## Emx2 Homeobox protein EMX2, Mus musculus

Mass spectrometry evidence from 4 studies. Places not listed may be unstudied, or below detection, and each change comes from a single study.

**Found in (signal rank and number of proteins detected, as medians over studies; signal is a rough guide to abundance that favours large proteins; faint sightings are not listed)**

astrocytes [rank 3700 of 6100 (1 study)]
somites [rank 4900 of 7800 (1 study)]
posterior presomitic mesoderm [rank 5000 of 7800 (1 study)]

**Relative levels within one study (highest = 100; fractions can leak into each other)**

fractions of neural stem cells: nucleus 100, whole 45, cytosol 14

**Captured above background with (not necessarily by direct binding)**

RIME pull-downs from mouse embryonic cortex; Emx2 knock-in pull-down vs wild-type control pull-down: quantified only in Emx2 knock-in (n=2)

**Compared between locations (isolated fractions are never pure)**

mouse neural stem cells; nucleus vs whole cell input: 2.2-fold higher (n=4)
mouse neural stem cells; nucleus vs cytosol: 7.1-fold higher (n=4)